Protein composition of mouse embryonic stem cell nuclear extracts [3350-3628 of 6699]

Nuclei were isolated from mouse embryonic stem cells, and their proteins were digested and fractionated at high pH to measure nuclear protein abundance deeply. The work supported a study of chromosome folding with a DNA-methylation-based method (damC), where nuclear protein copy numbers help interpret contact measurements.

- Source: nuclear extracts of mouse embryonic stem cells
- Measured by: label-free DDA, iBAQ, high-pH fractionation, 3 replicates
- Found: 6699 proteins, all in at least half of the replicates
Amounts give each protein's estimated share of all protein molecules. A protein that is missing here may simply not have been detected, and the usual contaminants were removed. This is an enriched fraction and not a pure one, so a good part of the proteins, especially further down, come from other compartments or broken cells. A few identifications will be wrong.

gene	description	amount (ppm)	seen in	usual location
Btaf1	B-TFIID TATA-box binding protein associated factor 1	12	3/3	
Slc38a4	Sodium-coupled neutral amino acid transporter 4	12	3/3	cell membrane and cell projection
Bag3	BAG family molecular chaperone regulator 3	12	3/3	nucleus and cytoplasm
Glo1	Lactoylglutathione lyase	12	3/3	
Kdm5a	Lysine-specific demethylase 5A	12	3/3	nucleus and nucleolus
Dcaf7	DDB1- and CUL4-associated factor 7	12	3/3	cytoplasm and nucleus
Pold1	DNA polymerase delta catalytic subunit	12	3/3	nucleus
Gigyf1	GRB10-interacting GYF protein 1	12	3/3	
Prrc2b	Proline-rich coiled-coil 2B	12	3/3	
Znf423	Zinc finger protein 423	12	3/3	nucleus
Gmeb1	Glucocorticoid modulatory element-binding protein 1	12	3/3	nucleus and cytoplasm
Fbxo15	F-box only protein 15	12	3/3	
Trim6	Tripartite motif-containing protein 6	12	3/3	cytoplasm
Gon4l	GON-4-like protein	12	3/3	nucleus
Upf2	Regulator of nonsense transcripts 2	12	3/3	cytoplasm and perinuclear region
Zmynd11	Zinc finger MYND domain-containing protein 11	12	3/3	nucleus and chromosome
Stk26	Serine/threonine-protein kinase 26	12	3/3	cytoplasm and Golgi
Pmpca	Mitochondrial-processing peptidase subunit alpha	12	3/3	mitochondrion
Nqo1	NAD(P)H dehydrogenase [quinone] 1	12	3/3	cytoplasm and cytosol
Aprt	Adenine phosphoribosyltransferase	12	3/3	cytoplasm
Tssc4	U5 small nuclear ribonucleoprotein TSSC4	12	3/3	nucleus and cytoplasm
Guf1	Translation factor Guf1, mitochondrial	12	3/3	mitochondrion
Strip1	Striatin-interacting protein 1	12	3/3	cytoplasm
Dppa3	Developmental pluripotency-associated protein 3	12	3/3	nucleus and cytoplasm
Pcmt1	Protein-L-isoaspartate(D-aspartate) O-methyltransferase	12	3/3	cytoplasm and cytosol
Armcx2	Armadillo repeat-containing X-linked protein 2	12	3/3	mitochondrion
Mex3a	Mex3 RNA binding family member A	12	3/3	
Tcstv2b	2 cell stage variable group member 2B	12	3/3	
Cnep1r1	Nuclear envelope phosphatase-regulatory subunit 1	12	3/3	nucleus and cytoplasm
Prr11	Proline-rich protein 11	12	3/3	cytoplasm
Cstb	Cystatin-B	12	3/3	cytoplasm
Knstrn	Small kinetochore-associated protein	12	3/3	nucleus and chromosome
Arid1b	AT-rich interactive domain-containing protein 1B	12	3/3	nucleus
Elp2	Elongator complex protein 2	12	3/3	cytoplasm and nucleus
Vcl	Vinculin	12	3/3	cell membrane and cell junction
Msi1	RNA-binding protein Musashi homolog 1	12	3/3	cytoplasm and nucleus
Kmt2a	Histone-lysine N-methyltransferase 2A	12	3/3	nucleus
Taf13	Transcription initiation factor TFIID subunit 13	12	3/3	nucleus
2900026A02Rik	RIKEN cDNA 2900026A02 gene	12	3/3	
Coro1a	Coronin-1A	12	3/3	cytoplasm and cytoskeleton
Podxl	Podocalyxin	12	3/3	apical cell membrane and cell projection
Gtpbp8	GTP-binding protein 8	12	3/3	
Mob4	MOB-like protein phocein	12	3/3	cytoplasm and perinuclear region
Clns1a	Methylosome subunit pICln	12	3/3	
Pald1	Paladin	12	3/3	cytoplasm and cytosol
Epb41l5	Band 4.1-like protein 5	12	3/3	cytoplasm and cell junction
Ech1	Delta(3,5)-Delta(2,4)-dienoyl-CoA isomerase, mitochondrial	12	3/3	mitochondrion and peroxisome
Aco1	Cytoplasmic aconitate hydratase	12	3/3	cytoplasm and cytosol
Crlf3	Cytokine receptor-like factor 3	12	3/3	cytoplasm
Gmnn	Geminin	12	3/3	cytoplasm and nucleus
Xpc	DNA repair protein complementing XP-C cells homolog	12	3/3	nucleus and chromosome
Wdr83	WD repeat domain-containing protein 83	12	3/3	cytoplasm and lysosome
Pfdn1	Prefoldin subunit 1	12	3/3	
Foxo1	Forkhead box protein O1	12	3/3	cytoplasm and nucleus
Rhox6	Homeobox protein PSX	12	3/3	
Coa8	Cytochrome c oxidase assembly factor 8	12	3/3	mitochondrion
Aplf	Aprataxin and PNK-like factor	12	3/3	nucleus and chromosome
Kdm5c	Lysine-specific demethylase 5C	12	3/3	nucleus
Smpdl3b	Acid sphingomyelinase-like phosphodiesterase 3b	12	3/3	secreted and cell membrane
Stk38	Serine/threonine-protein kinase 38	12	3/3	nucleus and cytoplasm
Rlf	Rearranged L-myc fusion sequence	12	3/3	
Ctps1	CTP synthase 1	12	3/3	cytoplasm and cytosol
Pms1	PMS1 homolog 1, mismatch repair system component	12	3/3	
Rpusd3	Mitochondrial mRNA pseudouridine synthase Rpusd3	12	3/3	mitochondrion
Znf652	Zinc finger protein 652	12	3/3	nucleus
Misp3	MISP family member 3	12	3/3	
Rangrf	Ran guanine nucleotide release factor	12	3/3	nucleus and cytoplasm
Med23	Mediator of RNA polymerase II transcription subunit 23	12	3/3	
Zcchc3	Zinc finger CCHC domain-containing protein 3	12	3/3	cytoplasm
Gid8	Glucose-induced degradation protein 8 homolog	12	3/3	cytoplasm and nucleus
Cbx7	Chromobox protein homolog 7	12	3/3	nucleus and chromosome
Gabarapl2	Gamma-aminobutyric acid receptor-associated protein-like 2	12	3/3	cytoplasmic vesicle and autophagosome
Arih1	E3 ubiquitin-protein ligase ARIH1	12	3/3	cytoplasm and nucleus
Dnpep	Aspartyl aminopeptidase	12	2/3	cytoplasm
Map7d2	MAP7 domain-containing protein 2	12	3/3	cytoplasm and cytoskeleton
Setd5	Histone-lysine N-methyltransferase SETD5	12	3/3	nucleus and chromosome
Map4k5	Mitogen-activated protein kinase kinase kinase kinase 5	12	3/3	cytoplasm
Ahnak2		12	3/3	
Tonsl	Tonsoku-like protein	12	3/3	nucleus and chromosome
Tmem160	Transmembrane protein 160	11	2/3	mitochondrion
Casz1	Zinc finger protein castor homolog 1	11	3/3	nucleus
Znf691	Zinc finger protein 691	11	3/3	nucleus
Brwd1	Bromodomain and WD repeat-containing protein 1	11	3/3	cytoplasm and nucleus
Zcchc9	Zinc finger CCHC domain-containing protein 9	11	3/3	nucleus and nucleolus
Casp8ap2	CASP8-associated protein 2	11	3/3	cytoplasm and nucleus
Mef2d	Myocyte-specific enhancer factor 2D	11	3/3	nucleus
Armc6	Armadillo repeat-containing protein 6	11	3/3	
Cenph	Centromere protein H	11	3/3	nucleus and chromosome
Sipa1l1	Signal-induced proliferation-associated 1-like protein 1	11	3/3	cytoplasm and cytoskeleton
Vmp1	Vacuole membrane protein 1	11	3/3	endoplasmic reticulum and cell membrane
Tlk1	Serine/threonine-protein kinase tousled-like 1	11	3/3	nucleus
Med12	Mediator of RNA polymerase II transcription subunit 12	11	3/3	nucleus
Mrpl51	Large ribosomal subunit protein mL51	11	3/3	mitochondrion
Dgat1	Diacylglycerol O-acyltransferase 1	11	3/3	endoplasmic reticulum
Arid3a	AT-rich interactive domain-containing protein 3A	11	3/3	nucleus and cytoplasm
Mettl14	N(6)-adenosine-methyltransferase non-catalytic subunit METTL14	11	3/3	nucleus
Cep43	Centrosomal protein 43	11	3/3	cytoplasm and cytoskeleton
Tada2a	Transcriptional adapter 2-alpha	11	3/3	nucleus and chromosome
Odr4	Protein odr-4 homolog	11	3/3	membrane
Pias1	E3 SUMO-protein ligase PIAS1	11	3/3	nucleus and pml body
Pdk3	[Pyruvate dehydrogenase (acetyl-transferring)] kinase isozyme 3, mitochondrial	11	3/3	mitochondrion
Wdr53	WD repeat-containing protein 53	11	3/3	
Gpbp1	Vasculin	11	3/3	nucleus
Tmem33	Transmembrane protein 33	11	3/3	endoplasmic reticulum and melanosome
Hmgcs1	Hydroxymethylglutaryl-CoA synthase, cytoplasmic	11	3/3	cytoplasm
Flii	Protein flightless-1 homolog	11	3/3	nucleus and cytoplasm
Ptcd2	Pentatricopeptide repeat-containing protein 2, mitochondrial	11	3/3	mitochondrion
Haus3	HAUS augmin-like complex subunit 3	11	3/3	cytoplasm and cytoskeleton
Mis12	Protein MIS12 homolog	11	3/3	chromosome and centromere
Pimreg	Protein PIMREG	11	3/3	nucleus and nucleolus
Zfp981	Zinc finger protein 981	11	3/3	
Srm	Spermidine synthase	11	3/3	
Vps37b	Vacuolar protein sorting-associated protein 37B	11	3/3	late endosome membrane
Pmpcb	Mitochondrial-processing peptidase subunit beta	11	3/3	mitochondrion
Nectin2	Nectin-2	11	3/3	cell membrane
Srgap2	SLIT-ROBO Rho GTPase-activating protein 2	11	3/3	cell membrane and cell projection
Mad2l1bp	MAD2L1-binding protein	11	3/3	nucleus and nucleoplasm
Lgals1	Galectin-1	11	3/3	secreted and extracellular space
Tmem131	Transmembrane protein 131	11	3/3	membrane
Lamc1	Laminin subunit gamma-1	11	3/3	secreted and extracellular space
Mob1b	MOB kinase activator 1B	11	3/3	cytoplasm and nucleus
Cds2	Phosphatidate cytidylyltransferase 2	11	3/3	endoplasmic reticulum
Ganab	Neutral alpha-glucosidase AB	11	3/3	endoplasmic reticulum and Golgi
Mtbp	Mdm2-binding protein	11	3/3	
Polr3d	DNA-directed RNA polymerase III subunit RPC4	11	3/3	nucleus
Samd4b	Protein Smaug homolog 2	11	3/3	cytoplasm and nucleus
Slc1a5	Neutral amino acid transporter B(0)	11	3/3	cell membrane and melanosome
Aven	Cell death regulator Aven	11	3/3	endomembrane system
Commd1	COMM domain-containing protein 1	11	3/3	nucleus and cytoplasm
Znf414	Zinc finger protein 414	11	3/3	nucleus
Ufc1	Ubiquitin-fold modifier-conjugating enzyme 1	11	3/3	
Kat14	Cysteine-rich protein 2-binding protein	11	3/3	nucleus and cytoplasm
Swap70	Switch-associated protein 70	11	3/3	cytoplasm and cell membrane
Zfp819	Zinc finger protein 819	11	3/3	
Park7	Parkinson disease protein 7 homolog	11	3/3	cell membrane and cytoplasm
Wrap53	Telomerase Cajal body protein 1	11	3/3	nucleus and cajal body
Rnf5	E3 ubiquitin-protein ligase RNF5	11	3/3	cell membrane and mitochondrion
Washc3	WASH complex subunit 3	11	2/3	early endosome
Gpa33	Cell surface A33 antigen	11	2/3	membrane
Crk	Adapter molecule crk	11	3/3	cytoplasm and cell membrane
Slc25a10	Mitochondrial dicarboxylate carrier	11	3/3	mitochondrion
Erc1	ELKS/Rab6-interacting/CAST family member 1	11	3/3	cytoplasm and cytoskeleton
Exoc1	Exocyst complex component 1	11	3/3	midbody and midbody ring
Leng1	Leukocyte receptor cluster member 1 homolog	11	3/3	
Tmppe	Transmembrane protein with metallophosphoesterase domain	11	3/3	
Mau2	MAU2 chromatid cohesion factor homolog	11	3/3	nucleus and nucleoplasm
Dmac2	Distal membrane-arm assembly complex protein 2	11	3/3	mitochondrion
Commd8	COMM domain-containing protein 8	11	3/3	cytoplasm and nucleus
Ei24	Etoposide-induced protein 2.4	11	3/3	nucleus and cytoplasm
Stx4	Syntaxin-4	11	3/3	cell membrane and cell projection
Q6PIU9	Uncharacterized protein FLJ45252 homolog	11	3/3	
Actr10	Actin-related protein 10	11	3/3	cytoplasm and cytoskeleton
Cep120	Centrosomal protein of 120 kDa	11	3/3	cytoplasm and cytoskeleton
Derpc	Decreased expression in renal and prostate cancer protein	11	3/3	nucleus
Mrpl30	Large ribosomal subunit protein uL30m	11	3/3	mitochondrion
Dennd10	DENN domain-containing protein 10	11	3/3	late endosome
Abcb10	ATP-binding cassette sub-family B member 10, mitochondrial	11	3/3	mitochondrion
Rsbn1	Lysine-specific demethylase 9	11	3/3	nucleus
Txndc12	Thioredoxin domain-containing protein 12	11	3/3	endoplasmic reticulum
Fundc2	FUN14 domain-containing protein 2	11	2/3	mitochondrion and nucleus
Prkaca	cAMP-dependent protein kinase catalytic subunit alpha	11	3/3	cytoplasm and cell membrane
Pals2	Protein PALS2	11	3/3	membrane
Adsl	Adenylosuccinate lyase	11	3/3	
Map7	Ensconsin	11	3/3	cytoplasm and perinuclear region
Commd10	COMM domain-containing protein 10	11	3/3	cytoplasm and nucleus
Nhsl3	NHS-like protein 3	11	3/3	
Utrn	Utrophin	11	3/3	
Ccdc85c	Coiled-coil domain-containing protein 85C	11	3/3	cell junction and tight junction
Foxk1	Forkhead box protein K1	11	3/3	nucleus and cytoplasm
Adarb1	Double-stranded RNA-specific editase 1	11	3/3	nucleus and nucleolus
Hs2st1	Heparan sulfate 2-O-sulfotransferase 1	11	3/3	Golgi
Ubxn4	UBX domain-containing protein 4	11	3/3	endoplasmic reticulum and nucleus
Sox15	Transcription factor SOX-15	11	3/3	nucleus
Ascc2	Activating signal cointegrator 1 complex subunit 2	11	3/3	nucleus
Aldh16a1	Aldehyde dehydrogenase family 16 member A1	10	3/3	
Rpp25l	Ribonuclease P protein subunit p25-like protein	10	3/3	nucleus
Qdpr	Dihydropteridine reductase	10	3/3	
Znf516	Zinc finger protein 516	10	3/3	nucleus
Nexn	Nexilin	10	3/3	cytoplasm and cytoskeleton
Plod3	Multifunctional procollagen lysine hydroxylase and glycosyltransferase LH3	10	3/3	rough endoplasmic reticulum and endoplasmic reticulum
Folr1	Folate receptor alpha	10	3/3	cell membrane and apical cell membrane
Lpp	Lipoma-preferred partner homolog	10	3/3	nucleus and cytoplasm
Espl1	Separin	10	3/3	cytoplasm and nucleus
Dag1	Dystroglycan 1	10	3/3	secreted and extracellular space
Slc25a17	Peroxisomal membrane protein PMP34	10	3/3	cytoplasm and peroxisome
Pphln1-ps1	Periphilin-1 C-terminal domain-containing protein	10	3/3	
Itsn1	Intersectin-1	10	3/3	endomembrane system and synapse
Ube2c	Ubiquitin-conjugating enzyme E2 C	10	3/3	
Atf7ip2	Activating transcription factor 7-interacting protein 2	10	3/3	nucleus
Med31	Mediator of RNA polymerase II transcription subunit 31	10	3/3	nucleus
Parp16	Protein mono-ADP-ribosyltransferase PARP16	10	3/3	endoplasmic reticulum
Ap3s1	AP-3 complex subunit sigma-1	10	3/3	Golgi and cytoplasmic vesicle membrane
Commd3	COMM domain-containing protein 3	10	2/3	cytoplasm and nucleus
Golph3	Golgi phosphoprotein 3	10	3/3	Golgi and mitochondrion
Prdm15	PR domain zinc finger protein 15	10	3/3	nucleus
Ccne1	G1/S-specific cyclin-E1	10	3/3	nucleus
Zw10	Centromere/kinetochore protein zw10 homolog	10	3/3	cytoplasm and endoplasmic reticulum
Rars2	Probable arginine--tRNA ligase, mitochondrial	10	3/3	mitochondrion
Katna1	Katanin p60 ATPase-containing subunit A1	10	3/3	cytoplasm and midbody
Prr14	Proline-rich protein 14	10	3/3	chromosome and nucleus
Opa1	Dynamin-like GTPase OPA1, mitochondrial	10	3/3	mitochondrion
Brk1	Protein BRICK1	10	3/3	cytoplasm and cytoskeleton
Tpd52l2	Tumor protein D54	10	3/3	
Smg6	Telomerase-binding protein EST1A	10	3/3	nucleus and nucleolus
Aarsd1	Alanyl-tRNA editing protein Aarsd1	10	3/3	cytoplasm
Psmd5	26S proteasome non-ATPase regulatory subunit 5	10	3/3	
Pigg	Phosphatidylinositol glycan anchor biosynthesis, class G	10	3/3	
Cfl2	Cofilin-2	10	3/3	nucleus and cytoplasm
Fn1	Fibronectin	10	3/3	secreted and extracellular space
Tmed5	Transmembrane emp24 domain-containing protein 5	10	3/3	endoplasmic reticulum and Golgi
Acadsb	Short/branched chain specific acyl-CoA dehydrogenase, mitochondrial	10	3/3	mitochondrion
Aar2	Protein AAR2 homolog	10	3/3	
Cdkal1	Threonylcarbamoyladenosine tRNA methylthiotransferase	10	3/3	endoplasmic reticulum
Msl1	Male-specific lethal 1 homolog	10	3/3	nucleus and nucleoplasm
Adk	Adenosine kinase	10	3/3	nucleus and cytoplasm
Ak4	Adenylate kinase 4, mitochondrial	10	3/3	mitochondrion
Scarb2	Lysosome membrane protein 2	10	3/3	lysosome
Chtf18	Chromosome transmission fidelity protein 18 homolog	10	3/3	nucleus
Vps35l	VPS35 endosomal protein-sorting factor-like	10	3/3	membrane and endosome
Nufip1	FMR1-interacting protein NUFIP1	10	3/3	nucleus
Nbr1	Next to BRCA1 gene 1 protein	10	3/3	cytoplasm and cytoplasmic vesicle
Gdf3	Growth/differentiation factor 3	10	3/3	secreted and cytoplasm
Slc7a3	Cationic amino acid transporter 3	10	3/3	cell membrane
Slc25a12	Electrogenic aspartate/glutamate antiporter SLC25A12, mitochondrial	10	3/3	mitochondrion
Pip5k1c	Phosphatidylinositol 4-phosphate 5-kinase type-1 gamma	10	3/3	cell membrane and endomembrane system
Atm	Serine-protein kinase ATM	10	3/3	nucleus and cytoplasmic vesicle
Gm20939		10	3/3	
Dtx3l	E3 ubiquitin-protein ligase DTX3L	10	3/3	cytoplasm and nucleus
Kif14	Kinesin-like protein KIF14	10	3/3	nucleus and cytoplasm
Pip4p2	Type 2 phosphatidylinositol 4,5-bisphosphate 4-phosphatase	10	3/3	late endosome membrane and lysosome
Oxct1	Succinyl-CoA:3-ketoacid coenzyme A transferase 1, mitochondrial	10	3/3	mitochondrion
Ammecr1l	AMMECR1-like protein	10	3/3	
Bcat2	Branched-chain-amino-acid aminotransferase, mitochondrial	10	3/3	mitochondrion
Haus8	HAUS augmin-like complex subunit 8	10	3/3	cytoplasm and cytoskeleton
Cnot4	CCR4-NOT transcription complex subunit 4	10	3/3	cytoplasm and nucleus
Ltv1	Protein LTV1 homolog	10	3/3	
Akr1a1	Aldo-keto reductase family 1 member A1	10	3/3	cytoplasm and cytosol
Sipa1l3	Signal-induced proliferation-associated 1-like protein 3	9.9	3/3	apical cell membrane
Cops7a	COP9 signalosome complex subunit 7a	9.9	3/3	cytoplasm and nucleus
Nuf2	Kinetochore protein Nuf2	9.9	3/3	nucleus and chromosome
Klhl7	Kelch-like protein 7	9.9	3/3	nucleus and cytoplasm
Dppa5a	Developmental pluripotency-associated protein 5A	9.9	3/3	cytoplasm
Dnajc3	DnaJ homolog subfamily C member 3	9.9	3/3	endoplasmic reticulum
Snapc4	snRNA-activating protein complex subunit 4	9.9	3/3	nucleus
Mest	Mesoderm-specific transcript protein	9.9	3/3	endoplasmic reticulum
Myl12b	Myosin regulatory light chain 12B	9.8	2/3	
Clasp1	CLIP-associating protein 1	9.8	3/3	cytoplasm and cytoskeleton
Slc7a6os	Probable RNA polymerase II nuclear localization protein SLC7A6OS	9.8	3/3	cytoplasm and nucleus
Pard3	Partitioning defective 3 homolog	9.8	3/3	cytoplasm and endomembrane system
Pecr	Peroxisomal trans-2-enoyl-CoA reductase	9.8	3/3	peroxisome
Ifrd2	Interferon-related developmental regulator 2	9.8	3/3	
Zfp646	Zinc finger protein 646	9.8	3/3	
Romo1	Reactive oxygen species modulator 1	9.8	2/3	mitochondrion
Psme3ip1	PSME3-interacting protein	9.8	3/3	nucleus
Snrnp35	U11/U12 small nuclear ribonucleoprotein 35 kDa protein	9.8	3/3	nucleus
Ap3m1	AP-3 complex subunit mu-1	9.7	3/3	Golgi and cytoplasmic vesicle membrane
Vps11	Vacuolar protein sorting-associated protein 11 homolog	9.7	3/3	late endosome membrane and lysosome
Stxbp3	Syntaxin-binding protein 3	9.7	3/3	cytoplasm and cytosol
Myc	Myc proto-oncogene protein	9.7	3/3	nucleus and nucleoplasm
Strn	Striatin	9.7	3/3	cytoplasm and membrane
Marcks	Myristoylated alanine-rich C-kinase substrate	9.7	3/3	cell membrane and cytoplasm
Vbp1	Prefoldin subunit 3	9.7	3/3	cytoplasm and nucleus
Map9	Microtubule-associated protein 9	9.7	3/3	cytoplasm and cytoskeleton
Lsr	Lipolysis-stimulated lipoprotein receptor	9.6	3/3	cell membrane and cell junction
Tdrd3	Tudor domain-containing protein 3	9.6	3/3	cytoplasm and nucleus
Arf6	ADP-ribosylation factor 6	9.6	3/3	cytoplasm and cytosol
Cmpk1	UMP-CMP kinase	9.6	3/3	nucleus and cytoplasm
Syngr1	Synaptogyrin-1	9.6	3/3	cytoplasmic vesicle and secretory vesicle
Ipo4	Importin-4	9.5	3/3	cytoplasm and nucleus
Acsl3	Fatty acid CoA ligase Acsl3	9.5	3/3	mitochondrion and peroxisome
Taf4b	Transcription initiation factor TFIID subunit 4B	9.5	3/3	nucleus and cytoplasm
Sirt7	NAD-dependent protein deacetylase sirtuin-7	9.5	3/3	nucleus and nucleolus
Smg8	Nonsense-mediated mRNA decay factor SMG8	9.5	3/3	
Mrps18c	Small ribosomal subunit protein bS18m	9.5	2/3	mitochondrion
Carmil1	F-actin-uncapping protein LRRC16A	9.5	3/3	cytoplasm and cytoskeleton
Gli1	Zinc finger protein GLI1	9.5	3/3	cytoplasm and nucleus
Nisch	Nischarin	9.5	3/3	cell membrane and cytoplasm
Prdx5	Peroxiredoxin-5, mitochondrial	9.5	2/3	mitochondrion and cytoplasm
Cops6	COP9 signalosome complex subunit 6	9.5	3/3	cytoplasm and nucleus